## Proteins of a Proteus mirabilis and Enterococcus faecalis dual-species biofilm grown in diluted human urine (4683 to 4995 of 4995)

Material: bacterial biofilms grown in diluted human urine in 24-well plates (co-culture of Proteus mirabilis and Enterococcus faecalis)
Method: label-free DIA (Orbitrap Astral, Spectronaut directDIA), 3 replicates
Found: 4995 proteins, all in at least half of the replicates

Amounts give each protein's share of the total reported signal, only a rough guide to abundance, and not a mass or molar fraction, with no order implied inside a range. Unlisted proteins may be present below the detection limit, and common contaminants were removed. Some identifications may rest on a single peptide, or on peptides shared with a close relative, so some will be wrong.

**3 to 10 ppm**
id	protein name
rpsG	Small ribosomal subunit protein uS7
WP_000010237.1	propionate--CoA ligase
WP_000032955.1	nitrate reductase subunit alpha
WP_000041666.1	selenate/tellurate reductase subunit YnfE
WP_000050139.1	bifunctional phosphopantothenoylcysteine decarboxylase/phosphopantothenate--cysteine ligase CoaBC
WP_000053086.1	ABC transporter ATP-binding protein
WP_000079112.1	23S rRNA pseudouridine(1911/1915/1917) synthase RluD
WP_000118512.1	NADH-quinone oxidoreductase subunit NuoH
WP_000151242.1	MHS family MFS transporter YdfJ
WP_000162740.1	tRNA (N6-isopentenyl adenosine(37)-C2)-methylthiotransferase MiaB
WP_000170355.1	glucokinase
WP_000172749.1	NADH-quinone oxidoreductase subunit NuoI
WP_000187442.1	glucuronate isomerase
WP_000191372.1	ACP S-malonyltransferase
WP_000195961.1	serine-type D-Ala-D-Ala carboxypeptidase
WP_000211810.1	enolase C-terminal domain-like protein
WP_000214712.1	putative selenium delivery protein YdfZ
WP_000226815.1	GTP diphosphokinase
WP_000237947.1	amino-acid N-acetyltransferase
WP_000239175.1	envelope stress response activation lipoprotein NlpE
WP_000256450.1	30S ribosomal protein S16
WP_000265946.1	galactofuranose ABC transporter substrate-binding protein YtfQ
WP_000283664.1	zinc-binding phosphatase
WP_000323571.1	universal stress protein UspA
WP_000347672.1	2,3-dihydro-2,3-dihydroxybenzoate dehydrogenase EntA
WP_000378442.1	multidrug efflux transporter EmrAB transcriptional repressor EmrR
WP_000383248.1	5-dehydro-4-deoxy-D-glucuronate isomerase
WP_000386565.1	DNA-binding protein YbiB
WP_000394106.1	L-asparaginase 2
WP_000413174.1	site-specific DNA-methyltransferase
WP_000432970.1	transcriptional regulator AsnC
WP_000439850.1	3-dehydroquinate synthase
WP_000450738.1	LexA family transcriptional regulator
WP_000549132.1	SPI-7-type island replicative DNA helicase
WP_000578103.1	DEAD/DEAH box helicase
WP_000624375.1	type 3 dihydrofolate reductase
WP_000699135.1	4-phosphoerythronate dehydrogenase PdxB
WP_000699223.1	ADP-heptose--LPS heptosyltransferase RfaF
WP_000729155.1	bifunctional methylenetetrahydrofolate dehydrogenase/methenyltetrahydrofolate cyclohydrolase FolD
WP_000737271.1	porin OmpC
WP_000772886.1	NADP-dependent succinate-semialdehyde dehydrogenase
WP_000801125.1	transcription antitermination factor NusB
WP_000932839.1	16S rRNA (guanine(527)-N(7))-methyltransferase RsmG
WP_000957911.1	phosphoenolpyruvate--protein phosphotransferase
WP_000961458.1	ABC-F family ATPase
WP_000981974.1	tRNA (adenosine(37)-N6)-threonylcarbamoyltransferase complex ATPase subunit type 1 TsaE
WP_000982445.1	cytochrome c-type biogenesis heme lyase CcmF
WP_001000377.1	anaerobic glycerol-3-phosphate dehydrogenase subunit GlpC
WP_001019207.1	addiction module toxin, GnsA/GnsB family
WP_001031712.1	phosphoglycolate phosphatase
WP_001043386.1	
WP_001092082.1	D-alanyl-D-alanine carboxypeptidase DacA
WP_001121363.1	exopolyphosphatase
WP_001124472.1	ISC system 2Fe-2S type ferredoxin
WP_001125331.1	TIGR04211 family SH3 domain-containing protein
WP_001138584.1	spermidine N1-acetyltransferase
WP_001156181.1	rhodanese-like domain-containing protein
WP_001169659.1	DsrE/F sulfur relay family protein YchN
WP_001207098.1	pseudouridine kinase
WP_001225077.1	cellulose synthase complex outer membrane protein BcsC
WP_001236822.1	
WP_001253543.1	AsmA2 domain-containing protein YhdP
WP_001291262.1	class I chromate reductase YieF
WP_001295532.1	cell division protein FtsW
WP_001295593.1	universal stress protein UspF
WP_001296072.1	sulfatase
WP_001296168.1	cystine ABC transporter substrate-binding protein
WP_001297976.1	2-dehydro-3-deoxygluconokinase
WP_001298528.1	superoxide dismutase
WP_001304950.1	multidrug transporter subunit MdtE
WP_001313612.1	transcriptional regulator BetI
WP_001443145.1	arabinose ABC transporter substrate-binding protein AraF
WP_002357930.1	2-hydroxycarboxylate transporter family protein
WP_002361040.1	Cof-type HAD-IIB family hydrolase
WP_002365018.1	NADPH-dependent glutamate synthase
WP_002372066.1	
WP_002372402.1	CAP domain-containing protein
WP_002376227.1	DUF4767 domain-containing protein
WP_002386017.1	aminoglycoside adenylyltransferase domain-containing protein
WP_002413786.1	LytTR family DNA-binding domain-containing protein
WP_002413921.1	
WP_002414071.1	
WP_002919257.1	30S ribosomal protein S11
WP_004242759.1	murein DD-endopeptidase MepM
WP_004243198.1	threonine/serine exporter ThrE family protein
WP_004243239.1	ABC transporter permease
WP_004243593.1	hypothetical protein
WP_004243605.1	hypothetical protein
WP_004243749.1	elongation factor P hydroxylase
WP_004244321.1	hypothetical protein
WP_004244323.1	fimbrial protein
WP_004244841.1	hypothetical protein
WP_004246607.1	ribokinase
WP_004246739.1	tripartite tricarboxylate transporter TctB family protein
WP_004247050.1	bifunctional murein DD-endopeptidase/murein LD-carboxypeptidase
WP_004247505.1	phage tail protein
WP_004247579.1	ATP-dependent DNA helicase DinG
WP_004247802.1	Bcr/CflA family multidrug efflux MFS transporter
WP_004247920.1	AAA family ATPase
WP_004247978.1	phosphodiester glycosidase family protein
WP_004248163.1	hypothetical protein
WP_004248614.1	N-acetylglucosamine-6-phosphate deacetylase
WP_004249233.1	electron transfer flavoprotein FixA
WP_004250328.1	DUF6691 family protein
WP_004250908.1	molybdate ABC transporter substrate-binding protein
WP_012367459.1	
WP_012367539.1	
WP_012367843.1	
WP_012367922.1	
WP_012367995.1	phosphate starvation-inducible protein PhoH
WP_012368062.1	
WP_012368572.1	
WP_012368605.1	multidrug transporter subunit MdtD
WP_012368714.1	
WP_012368769.1	plasmid-like protein
WP_014525060.1	
WP_017827238.1	invasion regulator SirB1
WP_080008739.1	sodium symporter family transporter
WP_232504889.1	

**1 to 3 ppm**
id	name
arnE	Probable 4-amino-4-deoxy-L-arabinose-phosphoundecaprenol flippase subunit ArnE
WP_000010139.1	23S rRNA (guanine(745)-N(1))-methyltransferase
WP_000012245.1	guanine deaminase
WP_000020034.1	heme utilization cystosolic carrier protein HutX
WP_000043335.1	ribosome maturation factor RimM
WP_000046300.1	inorganic triphosphatase
WP_000060963.1	
WP_000062311.1	Rho-binding antiterminator
WP_000062878.1	transcriptional activator NhaR
WP_000063125.1	phosphate ABC transporter ATP-binding protein PstB
WP_000065791.1	glutaredoxin-dependent arsenate reductase
WP_000081652.1	glutamate synthase subunit GltD
WP_000096784.1	colanic acid biosynthesis phosphomannomutase CpsG
WP_000097574.1	cell division protein CpoB
WP_000105562.1	agmatinase
WP_000122674.1	formate hydrogenlyase transcriptional activator FlhA
WP_000125281.1	acetoacetate metabolism transcriptional regulator AtoC
WP_000137653.1	uroporphyrinogen decarboxylase
WP_000137877.1	two-component system response regulator BaeR
WP_000144571.1	cysteine desulfurase SufS
WP_000153137.1	
WP_000166454.1	arsenate reductase (glutaredoxin)
WP_000183674.1	PTS IIA-like nitrogen regulatory protein PtsN
WP_000189356.1	anaerobilin reductase
WP_000190516.1	DUF3053 domain-containing protein
WP_000193451.1	two-component system response regulator RssB
WP_000197686.1	outer membrane protein assembly factor BamD
WP_000224573.1	UMP kinase
WP_000253975.1	glucose-1-phosphate adenylyltransferase
WP_000269404.1	
WP_000397351.1	molybdopterin molybdotransferase MoeA
WP_000409203.1	ancillary SecYEG translocon subunit YfgM
WP_000414563.1	LysR substrate-binding domain-containing protein
WP_000420625.1	curved DNA-binding protein
WP_000543535.1	transcriptional regulator NrdR
WP_000565966.1	acyl-ACP--UDP-N-acetylglucosamine O-acyltransferase
WP_000569080.1	glutamine ABC transporter ATP-binding protein GlnQ
WP_000586497.1	1-(5-phosphoribosyl)-5-[(5-phosphoribosylamino)methylideneamino]imidazole-4-carboxamide isomerase
WP_000586976.1	quinone-dependent L-lactate dehydrogenase
WP_000589793.1	OmpA family protein
WP_000637953.1	proofreading thioesterase EntH
WP_000667319.1	tRNA guanosine(34) transglycosylase Tgt
WP_000669785.1	lipopolysaccharide ABC transporter substrate-binding protein LptA
WP_000673390.1	quorum sensing histidine kinase QseC
WP_000683335.1	hypoxanthine phosphoribosyltransferase
WP_000687708.1	nucleoside/nucleotide kinase family protein
WP_000691951.1	DUF1471 family periplasmic protein YahO
WP_000733694.1	dihydroxyacetone kinase subunit DhaK
WP_000746170.1	LPS assembly protein LptD
WP_000775939.1	exodeoxyribonuclease V subunit alpha
WP_000808349.1	L-fuculokinase
WP_000816232.1	thymidylate synthase
WP_000845107.1	aspartate--ammonia ligase
WP_000869177.1	bifunctional D-glycero-beta-D-manno-heptose-7-phosphate kinase/D-glycero-beta-D-manno-heptose 1-phosphate adenylyltransferase HldE
WP_000873880.1	deoxyribonuclease IV
WP_000890295.1	glycyl radical diol dehydratase GrpM
WP_000902780.1	inorganic phosphate transporter PitA
WP_000911112.1	oligopeptide ABC transporter permease OppB
WP_000913396.1	rod shape-determining protein MreB
WP_000940595.1	50S ribosomal protein L27
WP_000945018.1	methylated-DNA--[protein]-cysteine S-methyltransferase
WP_000954225.1	23S rRNA (adenine(2030)-N(6))-methyltransferase
WP_000966628.1	TonB-dependent receptor
WP_000967595.1	YciI family protein
WP_000968518.1	DUF1828 domain-containing protein
WP_000985549.1	sugar-phosphatase
WP_001018618.1	flavodoxin FldA
WP_001029698.1	DNA repair protein RadA
WP_001033719.1	envelope stress response regulator transcription factor CpxR
WP_001034892.1	siderophore enterobactin receptor FepA
WP_001038587.1	TA system toxin CbtA family protein
WP_001042003.1	permease-like cell division protein FtsX
WP_001094685.1	molybdopterin adenylyltransferase
WP_001140652.1	3-isopropylmalate dehydratase large subunit
WP_001145022.1	hypothetical protein
WP_001148908.1	OsmC family protein
WP_001154183.1	bifunctional thioredoxin/glutathione peroxidase
WP_001170643.1	mannose-6-phosphate isomerase
WP_001188520.1	transcriptional regulator
WP_001196522.1	cysteine desulfuration protein SufE
WP_001213570.1	5-amino-6-(5-phospho-D-ribitylamino)uracil phosphatase YigB
WP_001219792.1	UDP-N-acetylmuramate:L-alanyl-gamma-D-glutamyl-meso-diaminopimelate ligase
WP_001220976.1	tRNA (adenosine(37)-N6)-threonylcarbamoyltransferase complex dimerization subunit type 1 TsaB
WP_001222189.1	siderophore salmochelin receptor IroN
WP_001233350.1	pantoate--beta-alanine ligase
WP_001240712.1	TonB system transport protein ExbD
WP_001245699.1	alpha-amylase
WP_001265481.1	two-component system response regulator PhoP
WP_001284618.1	peptide-methionine (R)-S-oxide reductase MsrB
WP_001295260.1	Sec-independent protein translocase subunit TatA
WP_001295263.1	YihD family protein
WP_001295270.1	Z-ring associated protein ZapG
WP_001295332.1	phosphate starvation-inducible protein PsiF
WP_001295857.1	ribonuclease I
WP_001298109.1	ribose-phosphate diphosphokinase
WP_001298241.1	selenide, water dikinase SelD
WP_001298380.1	flotillin family protein
WP_001298577.1	sensor domain-containing phosphodiesterase
WP_001300662.1	glucans biosynthesis protein MdoG
WP_001304254.1	colibactin non-ribosomal peptide synthetase ClbH
WP_001305252.1	4-aminobutyrate--2-oxoglutarate transaminase
WP_001308392.1	Ivy family C-type lysozyme inhibitor
WP_001327408.1	deoxyribonuclease I
WP_001443168.1	ATP-dependent helicase HrpB
WP_001443198.1	spermidine/putrescine ABC transporter substrate-binding protein PotF
WP_001468166.1	threonine ammonia-lyase, biosynthetic
WP_001513404.1	fimbria/pilus periplasmic chaperone
WP_002354796.1	PTS system mannose/fructose/sorbose family transporter subunit IID
WP_002355718.1	sugar kinase
WP_002355782.1	FUSC family protein
WP_002355869.1	phosphate-starvation-inducible protein PsiE
WP_002356099.1	hypothetical protein
WP_002365747.1	GIY-YIG nuclease family protein
WP_002384637.1	N-acetyltransferase
WP_002385162.1	WxL domain-containing protein
WP_002390634.1	MFS transporter
WP_002413529.1	
WP_002413804.1	
WP_002413964.1	
WP_004243034.1	MetQ/NlpA family lipoprotein
WP_004243565.1	flagellar motor protein MotB
WP_004243750.1	sulfite exporter TauE/SafE family protein
WP_004243988.1	cation diffusion facilitator family transporter
WP_004244192.1	OmpG porin family protein
WP_004244200.1	glycoside hydrolase family 88 protein
WP_004244338.1	BglG family transcription antiterminator LicT
WP_004244614.1	helix-turn-helix domain-containing protein
WP_004244621.1	type VI secretion system baseplate subunit TssG
WP_004244908.1	serralysin family metalloprotease
WP_004245235.1	energy transducer TonB
WP_004245277.1	C4-dicarboxylate transporter DcuC
WP_004245869.1	BMC domain-containing protein
WP_004246789.1	phosphate ABC transporter permease PstC
WP_004246828.1	helix-turn-helix domain-containing protein
WP_004247221.1	heme o synthase
WP_004247234.1	P-II family nitrogen regulator
WP_004247981.1	dihydroneopterin triphosphate diphosphatase
WP_004248983.1	DedA family protein
WP_004249488.1	PIN domain-containing protein
WP_004250160.1	
WP_004250719.1	phage baseplate protein
WP_004251549.1	colicin E3-like toxin immunity protein
WP_011076399.1	formate dehydrogenase-N subunit alpha
WP_012367523.1	MFS transporter
WP_012367657.1	DUF1456 family protein
WP_012367663.1	
WP_012367725.1	
WP_012367827.1	class IV adenylate cyclase
WP_012367932.1	LysE family transporter
WP_012367942.1	
WP_012368010.1	
WP_012368296.1	
WP_012368436.1	trimeric autotransporter adhesin TaaP
WP_012368470.1	
WP_012368471.1	
WP_012368491.1	
WP_012368517.1	
WP_012368529.1	
WP_012368548.1	
WP_012368565.1	PTS N,N'-diacetylchitobiose transporter subunit IIA
WP_012368784.1	sulfite exporter TauE/SafE family protein
WP_012368832.1	barstar family protein
WP_012368841.1	ClpXP protease specificity-enhancing factor
WP_012368851.1	
WP_014524997.1	
WP_014525058.1	
WP_020946442.1	
WP_024182229.1	
WP_024182263.1	

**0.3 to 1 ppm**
gene or accession	name
WP_000093813.1	multifunctional transcriptional regulator/nicotinamide-nucleotide adenylyltransferase/ribosylnicotinamide kinase NadR
WP_000137182.1	
WP_000271154.1	N-acetylglucosamine-6-phosphate deacetylase
WP_000291746.1	
WP_000331451.1	iron-sulfur cluster repair protein YtfE
WP_000522583.1	major capsid protein
WP_000592281.1	ABC transporter substrate-binding protein
WP_000776253.1	HTH-type transcriptional regulator CysB
WP_000790446.1	two-component system sensor histidine kinase PgtB
WP_000820423.1	
WP_000831543.1	DUF1190 family protein
WP_000846704.1	hypothetical protein
WP_000876285.1	lipopolysaccharide assembly protein LapA
WP_001076194.1	NAD(P)H-dependent glycerol-3-phosphate dehydrogenase
WP_001088608.1	DNA-binding transcriptional regulator YciT
WP_001298224.1	CDP-alcohol phosphatidyltransferase family protein
WP_001304434.1	dihydroxyacetone kinase phosphoryl donor subunit DhaM
WP_001307333.1	DnaA inactivator Hda
WP_002414034.1	
WP_004243175.1	hemin uptake protein HemP
WP_004245861.1	BMC domain-containing protein
WP_004246836.1	YceK/YidQ family lipoprotein
WP_004250912.1	DUF333 domain-containing protein
WP_012368088.1	hypothetical protein
WP_012368622.1	